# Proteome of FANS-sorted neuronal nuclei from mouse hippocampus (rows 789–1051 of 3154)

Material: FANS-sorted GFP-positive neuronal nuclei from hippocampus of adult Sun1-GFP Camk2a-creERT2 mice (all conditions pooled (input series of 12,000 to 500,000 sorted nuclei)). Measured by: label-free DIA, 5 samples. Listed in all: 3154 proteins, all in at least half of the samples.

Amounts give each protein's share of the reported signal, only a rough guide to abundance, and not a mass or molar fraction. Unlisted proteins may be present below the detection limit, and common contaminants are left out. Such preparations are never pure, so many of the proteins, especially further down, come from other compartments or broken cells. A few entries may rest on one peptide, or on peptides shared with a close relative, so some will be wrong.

SOSS complex subunit C (Inip): 86 ppm, known location: nucleus; Large ribosomal subunit protein eL29 (Rpl29): 85 ppm, known location: cytoplasm; Large ribosomal subunit protein eL13 (Rpl13): 85 ppm, known location: cytoplasm; Isoform of Q9QXZ0, Microtubule-actin cross-linking factor 1, isoforms 1/2/3/4 (Macf1): 85 ppm; Fructose-bisphosphate aldolase C (Aldoc): 85 ppm; Guanine nucleotide-binding protein G(I)/G(S)/G(O) subunit gamma-12 (Gng12): 85 ppm, known location: cell membrane; Zinc finger protein 800 (Znf800): 84 ppm, known location: nucleus; Succinate--CoA ligase [ADP/GDP-forming] subunit alpha, mitochondrial (Suclg1): 84 ppm, known location: mitochondrion; Cytochrome b-c1 complex subunit 9 (Uqcr10): 84 ppm, found in 4 of 5, known location: mitochondrion; NADH dehydrogenase [ubiquinone] iron-sulfur protein 2, mitochondrial (Ndufs2): 83 ppm, known location: mitochondrion; Small ribosomal subunit protein uS12 (Rps23): 83 ppm, known location: cytoplasm and cytosol; Zinc finger X-chromosomal protein (Zfx): 83 ppm, known location: nucleus; Methyl-CpG-binding domain protein 2 (Mbd2): 83 ppm, known location: nucleus and chromosome; Large ribosomal subunit protein uL1 (Rpl10a): 82 ppm, known location: cytoplasm; C-terminal-binding protein 1 (Ctbp1): 82 ppm, known location: cytoplasm and nucleus; Mitochondrial glutamate carrier 2 (Slc25a18): 82 ppm, known location: mitochondrion; DNA methyltransferase 1-associated protein 1 (Dmap1): 82 ppm, known location: nucleus and cytoplasm; Mitochondrial inner membrane m-AAA protease component AFG3L2 (Afg3l2): 82 ppm, known location: mitochondrion; Zinc finger MYM-type protein 3 (Zmym3): 82 ppm, known location: nucleus; Isoform of Q8CHP6, Polyhomeotic 3 (Phc3): 82 ppm; Serine/arginine-rich splicing factor 2 (Srsf2): 81 ppm, known location: nucleus and nucleoplasm; DNA-directed RNA polymerase II subunit RPB4 (Polr2d): 81 ppm, known location: nucleus; Serine/threonine-protein phosphatase PGAM5, mitochondrial (Pgam5): 81 ppm, known location: mitochondrion; Acyl-CoA-binding protein (Dbi): 81 ppm, found in 4 of 5, known location: endoplasmic reticulum and Golgi; Paired amphipathic helix protein Sin3b (Sin3b): 81 ppm, known location: nucleus; Calcium/calmodulin-dependent protein kinase type II subunit gamma (Camk2g): 81 ppm, known location: sarcoplasmic reticulum membrane; Cleavage stimulation factor subunit 2 tau variant (Cstf2t): 81 ppm, known location: nucleus; Beta-catenin-like protein 1 (Ctnnbl1): 80 ppm, known location: nucleus; Crooked neck-like protein 1 (Crnkl1): 80 ppm, known location: nucleus.
Catalase (Cat): 80 ppm, known location: peroxisome; Protein shisa-7 (Shisa7): 79 ppm, known location: postsynaptic density membrane; IQ motif and SEC7 domain-containing protein 2 (Iqsec2): 79 ppm, known location: cytoplasm; AT-rich interactive domain-containing protein 1B (Arid1b): 79 ppm, known location: nucleus; NADH dehydrogenase [ubiquinone] 1 alpha subcomplex subunit 12 (Ndufa12): 79 ppm, known location: mitochondrion; Constitutive coactivator of PPAR-gamma-like protein 1 (FAM120A): 79 ppm, known location: cytoplasm and cell membrane; RNA polymerase-associated protein CTR9 homolog (Ctr9): 79 ppm, known location: nucleus; Dynamin-like GTPase OPA1, mitochondrial (Opa1): 79 ppm, known location: mitochondrion; Ly-6/neurotoxin-like protein 1 (Lynx1): 79 ppm, known location: cell membrane and cell projection; AT-rich interactive domain-containing protein 2 (Arid2): 79 ppm, known location: nucleus; Ensconsin (Map7): 79 ppm, known location: cytoplasm and perinuclear region; ADP-ribosylation factor-like protein 6-interacting protein 4 (Arl6ip4): 79 ppm, known location: nucleus and nucleolus; Set1/Ash2 histone methyltransferase complex subunit ASH2 (Ash2l): 78 ppm, known location: nucleus; Pre-mRNA-splicing factor SYF1 (Xab2): 78 ppm, known location: nucleus; Isoform of P15508, Spectrin beta chain (Sptb): 78 ppm; Isoform of Q8R366, Immunoglobulin superfamily, member 8 (Igsf8): 78 ppm; Neurabin-2 (Ppp1r9b): 78 ppm, known location: cytoplasm and cytoskeleton; Nucleolar protein 10 (Nol10): 78 ppm, known location: nucleus and nucleolus; Transitional endoplasmic reticulum ATPase (Vcp): 78 ppm, known location: cytoplasm and cytosol; WD repeat-containing protein 5 (Wdr5): 77 ppm, found in 4 of 5, known location: nucleus; Neuronal calcium sensor 1 (Ncs1): 77 ppm, known location: Golgi and postsynaptic density; Vimentin (Vim): 77 ppm, known location: cytoplasm and cytoskeleton; Elongation factor 2 (Eef2): 77 ppm, known location: cytoplasm and nucleus; NADH dehydrogenase [ubiquinone] flavoprotein 3, mitochondrial (Ndufv3): 77 ppm, known location: mitochondrion; PH and SEC7 domain-containing protein 1 (Psd): 76 ppm, known location: cell membrane and cell projection; Protein RRP5 homolog (Pdcd11): 76 ppm, known location: nucleus and nucleolus; U3 small nucleolar RNA-associated protein 4 homolog (Utp4): 76 ppm, known location: nucleus and nucleolus; Zinc finger protein 462 (Znf462): 76 ppm, known location: nucleus; Ras-related protein Rab-2A (Rab2a): 76 ppm, known location: endoplasmic reticulum and melanosome.
Histone acetyltransferase KAT7 (Kat7): 76 ppm, known location: nucleus and chromosome; NADH dehydrogenase [ubiquinone] 1 beta subcomplex subunit 10 (Ndufb10): 75 ppm, known location: mitochondrion; Double-stranded RNA-specific adenosine deaminase (Adar): 75 ppm, known location: cytoplasm and nucleus; Isoform of Q7TN74, Protein phosphatase 1, regulatory subunit 9A (Ppp1r9a): 75 ppm; Neurocan core protein (Ncan): 75 ppm, known location: secreted; Small ribosomal subunit protein eS7 (Rps7): 75 ppm, known location: cytoplasm and cytoskeleton; Protein CBFA2T2 (Cbfa2t2): 75 ppm, known location: nucleus; Small ubiquitin-related modifier 2 (Sumo2): 74 ppm, known location: nucleus and pml body; Cleavage and polyadenylation specificity factor subunit 2 (Cpsf2): 74 ppm, known location: nucleus; Major prion protein (Prnp): 74 ppm, known location: cell membrane and Golgi; Tyrosine-protein phosphatase non-receptor type substrate 1 (Sirpa): 74 ppm, known location: membrane; Caspase activity and apoptosis inhibitor 1 (Caap1): 74 ppm; Serine/threonine-protein phosphatase 1 regulatory subunit 10 (Ppp1r10): 74 ppm, known location: nucleus and chromosome; Ubiquitin-like modifier-activating enzyme 1 (Uba1): 74 ppm, known location: cytoplasm and mitochondrion; Isoform of A0A991ENW0, H1 histone family, member X (H1f10): 73 ppm; Isoform of Q9EPJ9, ADP-ribosylation factor GTPase activating protein 1 (Arfgap1): 73 ppm; Hyaluronan and proteoglycan link protein 1 (Hapln1): 73 ppm, known location: secreted and extracellular space; Non-histone chromosomal protein HMG-14 (Hmgn1): 73 ppm, known location: nucleus and cytoplasm; Peptidyl-prolyl cis-trans isomerase E (Ppie): 73 ppm, known location: nucleus; U1 small nuclear ribonucleoprotein A (Snrpa): 73 ppm, known location: nucleus; Large ribosomal subunit protein eL31 (Rpl31): 73 ppm, known location: cytoplasm; Cell cycle exit and neuronal differentiation protein 1 (Cend1): 73 ppm, known location: membrane; Synaptic vesicle glycoprotein 2B (Sv2b): 73 ppm, known location: cytoplasmic vesicle and secretory vesicle; Isoform of O88448, Kinesin light chain (Klc2): 73 ppm; S-adenosylhomocysteine hydrolase-like protein 1 (Ahcyl1): 73 ppm, known location: endoplasmic reticulum and cytoplasm; Isoform of Q8VEH2, CDKN1A interacting zinc finger protein 1 (Ciz1): 73 ppm; Homer protein homolog 1 (Homer1): 72 ppm, known location: cytoplasm and postsynaptic density; ATP-dependent RNA helicase DHX30 (Dhx30): 72 ppm, known location: cytoplasm and mitochondrion; Non-selective voltage-gated ion channel VDAC3 (Vdac3): 72 ppm, known location: mitochondrion and membrane.
Reticulocalbin-2 (Rcn2): 72 ppm, known location: endoplasmic reticulum; Zinc finger protein 384 (Zfp384): 72 ppm; Ubiquitin-conjugating enzyme E2 N (Ube2n): 72 ppm, known location: nucleus and cytoplasm; NADH dehydrogenase [ubiquinone] iron-sulfur protein 4, mitochondrial (Ndufs4): 72 ppm, known location: mitochondrion; CTD small phosphatase-like protein 2 (Ctdspl2): 72 ppm; Keratin, type I cytoskeletal 19 (Krt19): 72 ppm; Large ribosomal subunit protein eL19 (Rpl19): 72 ppm, known location: cytoplasm; Mitochondrial carrier homolog 2 (Mtch2): 72 ppm, known location: mitochondrion; 14-3-3 protein eta (Ywhah): 72 ppm, known location: cytoplasm; Zinc finger protein 280C (Znf280c): 72 ppm, known location: nucleus; Disks large-associated protein 3 (Dlgap3): 71 ppm, known location: cell membrane and postsynaptic density; Heme-binding protein 1 (Hebp1): 71 ppm, known location: cytoplasm; Secretory carrier-associated membrane protein 1 (Scamp1): 71 ppm, known location: Golgi and recycling endosome membrane; NTF2-related export protein 1 (Nxt1): 70 ppm, known location: nucleus and cytoplasm; Muscleblind-like protein 2 (Mbnl2): 70 ppm, known location: nucleus and cytoplasm; Plasma membrane calcium-transporting ATPase 2 (Atp2b2): 70 ppm, known location: cell membrane and apical cell membrane; Brain-enriched guanylate kinase-associated protein (Begain): 70 ppm, known location: cytoplasm and membrane; Zinc finger protein 385A (Znf385a): 70 ppm, known location: cytoplasm and nucleus; Succinate dehydrogenase [ubiquinone] flavoprotein subunit, mitochondrial (Sdha): 70 ppm, known location: mitochondrion; V-type proton ATPase subunit G 2 (Atp6v1g2): 70 ppm, known location: melanosome and cytoplasmic vesicle; Regulation of nuclear pre-mRNA domain-containing protein 1B (Rprd1b): 70 ppm, known location: nucleus; Sodium/calcium exchanger 1 (Slc8a1): 69 ppm, known location: cell membrane; NK-tumor recognition protein (Nktr): 69 ppm, known location: cell membrane; Peptidyl-prolyl cis-trans isomerase FKBP1A (Fkbp1a): 69 ppm, known location: cytoplasm and cytosol; Myosin-10 (Myh10): 69 ppm, known location: cell projection and lamellipodium; Ribosomal RNA-processing protein 7 homolog A (Rrp7a): 69 ppm, known location: nucleus and nucleolus; Zinc finger protein 865 (Znf865): 69 ppm, known location: nucleus; DnaJ homolog subfamily A member 1 (Dnaja1): 68 ppm, known location: membrane and cytoplasm; Protein CBFA2T3 (Cbfa2t3): 68 ppm, known location: nucleus and nucleolus.
Mitotic spindle assembly checkpoint protein MAD1 (Mad1l1): 68 ppm, known location: nucleus and chromosome; Inhibitor of growth protein 4 (Ing4): 68 ppm, known location: nucleus; Methyl-CpG-binding domain protein 1 (Mbd1): 68 ppm, known location: nucleus and chromosome; Adenylate kinase 4, mitochondrial (Ak4): 68 ppm, known location: mitochondrion; Elongin-C (Eloc): 68 ppm, known location: nucleus; Ubiquitin carboxyl-terminal hydrolase isozyme L1 (Uchl1): 68 ppm, known location: cytoplasm and endoplasmic reticulum; Large ribosomal subunit protein uL2 (Rpl8): 68 ppm, known location: cytoplasm; G patch domain-containing protein 8 (Gpatch8): 68 ppm; Isoform of Q91XI1, tRNA-dihydrouridine(47) synthase (Dus3l): 68 ppm; NAD-dependent protein deacetylase sirtuin-2 (Sirt2): 68 ppm, known location: nucleus and cytoplasm; Small ribosomal subunit protein eS10 (Rps10): 68 ppm, known location: cytoplasm and nucleus; Glutamate receptor ionotropic, NMDA 2B (Grin2b): 68 ppm, known location: cell membrane and postsynaptic cell membrane; Nuclear pore complex protein Nup88 (Nup88): 68 ppm, known location: nucleus and nuclear pore complex; Lysine-specific demethylase PHF2 (Phf2): 68 ppm, known location: nucleus and nucleolus; Splicing factor Cactin (Cactin): 68 ppm, known location: nucleus and cytoplasm; Profilin-1 (Pfn1): 67 ppm, known location: cytoplasm and cytoskeleton; Protein unc-13 homolog A (Unc13a): 67 ppm, found in 4 of 5, known location: cytoplasm and cell membrane; MSL complex subunit 3 (Msl3): 67 ppm, known location: nucleus; Cytoplasmic polyadenylation element-binding protein 4 (Cpeb4): 67 ppm, known location: cytoplasm and cell projection; Arginine and glutamate-rich protein 1 (Arglu1): 67 ppm, known location: nucleus and chromosome; Isocitrate dehydrogenase [NAD] subunit gamma 1, mitochondrial (Idh3g): 67 ppm, known location: mitochondrion; Guanine nucleotide-binding protein G(q) subunit alpha (Gnaq): 67 ppm, known location: cell membrane and Golgi; Membrane-associated progesterone receptor component 1 (Pgrmc1): 67 ppm, known location: microsome membrane and endoplasmic reticulum; Protein KRI1 homolog (Kri1): 66 ppm; Protein TASOR (Tasor): 66 ppm, known location: nucleus and chromosome; DNA topoisomerase 1 (Top1): 66 ppm, known location: nucleus and nucleolus; Nipped-B-like protein (Nipbl): 66 ppm, known location: nucleus and chromosome; Pescadillo homolog (Pes1): 66 ppm, known location: nucleus and nucleolus; Death-inducer obliterator 1 (Dido1): 66 ppm, known location: cytoplasm and nucleus.
Histone-lysine N-methyltransferase SETD2 (Setd2): 66 ppm, known location: nucleus and chromosome; D-beta-hydroxybutyrate dehydrogenase, mitochondrial (Bdh1): 66 ppm, known location: mitochondrion; Transmembrane emp24 domain-containing protein 10 (Tmed10): 66 ppm, known location: endoplasmic reticulum and Golgi; Small ribosomal subunit protein uS5 (Rps2): 66 ppm, known location: cytoplasm and nucleus; Vesicle-associated membrane protein-associated protein B (Vapb): 65 ppm, known location: endoplasmic reticulum; Far upstream element-binding protein 2 (Khsrp): 65 ppm, known location: nucleus and cytoplasm; Actin-related protein 2/3 complex subunit 4 (Arpc4): 65 ppm, known location: cytoplasm and cytoskeleton; Myosin regulatory light chain 12B (Myl12b): 65 ppm; Small ribosomal subunit protein eS17 (Rps17): 65 ppm, known location: cytoplasm and nucleus; MAP6 domain-containing protein 1 (Map6d1): 65 ppm, known location: Golgi and cytoplasm; Epsin-3 (Epn3): 65 ppm, known location: cytoplasm and cell cortex; Cyclin-dependent kinase 2-associated protein 2 (Cdk2ap2): 65 ppm, known location: cytoplasm and nucleus; Serine/threonine-protein phosphatase 2A catalytic subunit alpha isoform (Ppp2ca): 65 ppm, known location: cytoplasm and nucleus; RRP15-like protein (Rrp15): 65 ppm; Neuroguidin (Ngdn): 65 ppm, known location: nucleus and nucleolus; Myosin-14 (Myh14): 65 ppm; RNA-binding protein 34 (Rbm34): 65 ppm, known location: nucleus and nucleolus; Actin-related protein 2 (Actr2): 65 ppm, known location: cytoplasm and cytoskeleton; Cell adhesion molecule 1 (Cadm1): 65 ppm, known location: cell membrane and synaptic cell membrane; Hepatoma-derived growth factor-related protein 3 (Hdgfl3): 64 ppm, known location: nucleus; Regulation of nuclear pre-mRNA domain-containing protein 1A (Rprd1a): 64 ppm, known location: nucleus; Mitochondrial import inner membrane translocase subunit Tim9 (Timm9): 64 ppm, known location: mitochondrion; Small ribosomal subunit protein eS24 (Rps24): 64 ppm, found in 4 of 5, known location: cytoplasm and nucleus; Auxilin (Dnajc6): 64 ppm, known location: cytoplasmic vesicle and clathrin-coated vesicle; Protein IWS1 homolog (Iws1): 64 ppm, known location: nucleus; Ubiquilin-2 (Ubqln2): 64 ppm, known location: cytoplasm and nucleus; Chromobox protein homolog 8 (Cbx8): 63 ppm, known location: nucleus and chromosome; AP-2 complex subunit alpha-2 (Ap2a2): 63 ppm, known location: cell membrane and membrane; Histone acetyltransferase KAT8 (Kat8): 63 ppm, known location: nucleus and chromosome.
Glypican-1 (Gpc1): 63 ppm, known location: cell membrane and endosome; Mortality factor 4-like protein 1 (Morf4l1): 63 ppm, known location: nucleus; Dematin (Dmtn): 63 ppm, known location: cytoplasm and cytosol; Zinc fingers and homeoboxes protein 2 (Zhx2): 63 ppm, known location: nucleus; Isoform of Q8BXJ8, Zinc finger protein 385B (Zfp385b): 62 ppm; PHD finger protein 21A (Phf21a): 62 ppm, found in 4 of 5, known location: nucleus; Telomeric repeat-binding factor 2 (Terf2): 62 ppm, known location: nucleus and chromosome; U3 small nucleolar ribonucleoprotein protein IMP3 (Imp3): 62 ppm, known location: nucleus and nucleolus; PWWP domain containing 4A (Pwwp4a): 62 ppm; Diacylglycerol kinase gamma (Dgkg): 62 ppm, known location: membrane and cytoplasm; Clathrin coat assembly protein AP180 (Snap91): 62 ppm, known location: cell membrane and membrane; Thyrotroph embryonic factor (Tef): 62 ppm, known location: nucleus; RNA-binding protein 4B (Rbm4b): 62 ppm, known location: nucleus and nucleolus; Transcriptional repressor p66 alpha (Gatad2a): 62 ppm, known location: nucleus and chromosome; Hepatic and glial cell adhesion molecule (Hepacam): 62 ppm, known location: cytoplasm and cell membrane; Zinc finger CCCH domain-containing protein 13 (Zc3h13): 62 ppm, known location: nucleus and nucleoplasm; Pre-mRNA-splicing factor CWC22 homolog (Cwc22): 61 ppm, found in 4 of 5, known location: nucleus; Isoform of Q80YV3, Transformation/transcription domain-associated protein (Trrap): 61 ppm; Something about silencing protein 10 (Utp3): 61 ppm, known location: nucleus and nucleolus; Transforming protein RhoA (Rhoa): 61 ppm, found in 4 of 5, known location: cell membrane and cytoplasm; Paired amphipathic helix protein Sin3a (Sin3a): 61 ppm, known location: nucleus and nucleolus; Large ribosomal subunit protein eL22 (Rpl22): 61 ppm, known location: cytoplasm; Guanine nucleotide-binding protein G(I)/G(S)/G(O) subunit gamma-7 (Gng7): 61 ppm, known location: cell membrane; Beta-soluble NSF attachment protein (Napb): 61 ppm, known location: membrane; Serine/arginine-rich splicing factor 9 (Srsf9): 61 ppm, known location: nucleus; Periphilin-1 (Pphln1): 61 ppm, known location: nucleus and cytoplasm; Isoform of Q9D415, DLG associated protein 1 (Dlgap1): 61 ppm; Nucleolar protein 6 (Nol6): 60 ppm, known location: nucleus and nucleolus; Lysine-specific demethylase 5A (Kdm5a): 60 ppm, known location: nucleus and nucleolus.
Probable U3 small nucleolar RNA-associated protein 11 (Utp11): 60 ppm, known location: nucleus and nucleolus; ARF GTPase-activating protein GIT1 (Git1): 60 ppm, known location: cytoplasm and presynapse; Plakophilin-4 (Pkp4): 60 ppm, known location: cell junction and desmosome; Isoform of Q8R3V5, SH3-domain GRB2-like endophilin B2 (Sh3glb2): 60 ppm; Exosome complex component RRP41 (Exosc4): 60 ppm, known location: cytoplasm and nucleus; Isoform of Q9Z108, Staufen double-stranded RNA binding protein 1 (Stau1): 60 ppm; Large ribosomal subunit protein eL32 (Rpl32): 60 ppm, known location: cytoplasm; Bromodomain-containing protein 2 (Brd2): 60 ppm, known location: nucleus and chromosome; Cofilin-1 (Cfl1): 60 ppm, known location: nucleus and cytoplasm; Isoform of Q7TN99, Cytoplasmic polyadenylation element binding protein 3 (Cpeb3): 59 ppm, found in 4 of 5; CUGBP Elav-like family member 6 (Celf6): 59 ppm, known location: nucleus and cytoplasm; Cohesin subunit SA-1 (Stag1): 59 ppm, known location: nucleus and chromosome; Guanine nucleotide-binding protein G(I)/G(S)/G(O) subunit gamma-3 (Gng3): 58 ppm, known location: cell membrane; Prohibitin-2 (Phb2): 58 ppm, known location: mitochondrion and cytoplasm; Septin-5 (Septin5): 58 ppm, known location: cytoplasm and cytoskeleton; Zinc finger protein Pegasus (Ikzf5): 58 ppm, known location: nucleus; Zinc fingers and homeoboxes protein 1 (Zhx1): 58 ppm, known location: nucleus; Isoform of Q9CQ49, Nuclear cap-binding protein subunit 2 (Ncbp2): 58 ppm; Homer protein homolog 3 (Homer3): 58 ppm, known location: cytoplasm and postsynaptic density; CUGBP Elav-like family member 1 (Celf1): 58 ppm, known location: nucleus and cytoplasm; U3 small nucleolar ribonucleoprotein protein MPP10 (Mphosph10): 58 ppm, known location: nucleus and nucleolus; Splicing factor 3B subunit 4 (Sf3b4): 58 ppm, known location: nucleus; DnaJ homolog subfamily A member 3, mitochondrial (Dnaja3): 57 ppm, known location: mitochondrion and cytoplasm; Phospholipid phosphatase-related protein type 4 (Plppr4): 57 ppm, known location: postsynaptic density membrane; RRP12-like protein (Rrp12): 57 ppm, known location: nucleus and nucleolus; Src substrate cortactin (Cttn): 57 ppm, known location: cytoplasm and cytoskeleton; Alpha-soluble NSF attachment protein (Napa): 57 ppm, known location: cell membrane; Zinc finger E-box-binding homeobox 2 (Zeb2): 57 ppm, known location: nucleus and chromosome; Serine/threonine-protein kinase MARK2 (Mark2): 57 ppm, known location: cell membrane and lateral cell membrane.
Arginine/serine-rich protein PNISR (Pnisr): 57 ppm, known location: nucleus; Mitochondrial 2-oxoglutarate/malate carrier protein (Slc25a11): 56 ppm, known location: mitochondrion; Integrator complex subunit 3 (Ints3): 56 ppm, found in 4 of 5, known location: nucleus and cytoplasm; Isoform of Q99NE5, Regulating synaptic membrane exocytosis 1 (Rims1): 56 ppm; Small ribosomal subunit protein eS6 (Rps6): 56 ppm, known location: cytoplasm and nucleus; SR-related CTD-associated factor 11 (Scaf11): 56 ppm; Tyrosine-protein kinase Fgr (Fgr): 56 ppm, known location: cell membrane and cell projection; Zinc finger protein DPF3 (Dpf3): 56 ppm, known location: nucleus; Isoform of Q810U4, Neuronal cell adhesion molecule (Nrcam): 55 ppm; Pre-mRNA 3'-end-processing factor FIP1 (Fip1l1): 55 ppm, known location: nucleus; Zinc fingers and homeoboxes protein 3 (Zhx3): 55 ppm, known location: nucleus; Ribosome biogenesis protein BRX1 homolog (Brix1): 55 ppm, known location: nucleus and nucleolus; Glutamate receptor 2 (Gria2): 55 ppm, known location: cell membrane and postsynaptic cell membrane; 40S small subunit processome assembly factor 1 (Fsaf1): 55 ppm, known location: chromosome and nucleus; E3 ubiquitin-protein ligase TRIM33 (Trim33): 55 ppm, known location: nucleus; SWI/SNF complex subunit SMARCC1 (Smarcc1): 55 ppm, known location: nucleus and cytoplasm; Nuclear factor 1 B-type (Nfib): 55 ppm, known location: nucleus; Dynactin subunit 2 (Dctn2): 55 ppm, known location: cytoplasm and cytoskeleton; Guanine nucleotide-binding protein G(z) subunit alpha (Gnaz): 55 ppm, known location: membrane; G protein-regulated inducer of neurite outgrowth 1 (Gprin1): 55 ppm, known location: cell membrane and cell projection; Guanine deaminase (Gda): 55 ppm; Cytoplasmic FMR1-interacting protein 2 (Cyfip2): 55 ppm, known location: cytoplasm and nucleus; Dihydrolipoyllysine-residue acetyltransferase component of pyruvate dehydrogenase complex, mitochondrial (Dlat): 54 ppm, known location: mitochondrion; Coronin-1C (Coro1c): 54 ppm, known location: cell membrane and cell projection; Myb-binding protein 1A (Mybbp1a): 54 ppm, known location: nucleus and nucleolus; PHD and RING finger domain-containing protein 1 (Phrf1): 54 ppm; Guanine nucleotide-binding protein G(s) subunit alpha isoforms short (Gnas): 54 ppm, known location: cell membrane; Large ribosomal subunit protein uL30-like 1 (Rpl7l1): 54 ppm; Ras-related protein Rab-3C (Rab3c): 54 ppm, known location: cell membrane.
Importin subunit alpha-7 (Kpna6): 54 ppm, found in 4 of 5, known location: cytoplasm; V-type proton ATPase subunit F (Atp6v1f): 54 ppm, known location: cytoplasmic vesicle and secretory vesicle.